AMP nucleosidase (amn) in Pseudomonas aeruginosa [Q9HX46]

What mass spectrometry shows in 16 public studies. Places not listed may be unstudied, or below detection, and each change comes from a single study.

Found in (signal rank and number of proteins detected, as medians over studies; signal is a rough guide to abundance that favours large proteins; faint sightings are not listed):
* cultured cells (Pseudomonas aeruginosa with Pseudomonas phage WCHPA-P1): no. 330 of 3400 (1 study)
* cultured cells (Pseudomonas aeruginosa with Pseudomonas phage phiKZ): no. 770 of 3000 (2 studies)
* cultured cells: no. 750 of 2800 (13 studies, middle half 590 to 880)
* pellicle biofilm: no. 1100 of 1800 (1 study)
* intracellular in epithelial cells (Pseudomonas aeruginosa with Homo sapiens): no. 2100 of 4200 (1 study)

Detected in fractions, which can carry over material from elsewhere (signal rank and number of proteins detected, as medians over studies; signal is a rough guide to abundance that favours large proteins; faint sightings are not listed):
* cultured cells, extracellular vesicles: no. 450 of 1800 (1 study)